**Caenorhabditis elegans asp-8 (ASpartyl Protease)**

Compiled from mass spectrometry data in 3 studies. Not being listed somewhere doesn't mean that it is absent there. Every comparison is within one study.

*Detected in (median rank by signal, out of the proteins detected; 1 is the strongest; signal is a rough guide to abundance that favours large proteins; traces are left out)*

larva; #1700 of 3300 (1 study)

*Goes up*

UV-B (60 mJ/cm2, 6 h) vs mock treatment, in whole L1 larvae of Caenorhabditis elegans (wild type N2): 1.8-fold (n=5)
L3 larvae (exiting dauer) vs dauer larvae, in whole daf-2(e1370) mutant Caenorhabditis elegans larvae: quantified only in L3 larva (n=3)

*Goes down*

adult day 12 vs adult day 2, both control RNAi, in whole adult Caenorhabditis elegans worms fed E. coli HT115: quantified only in control day 2 (n=5)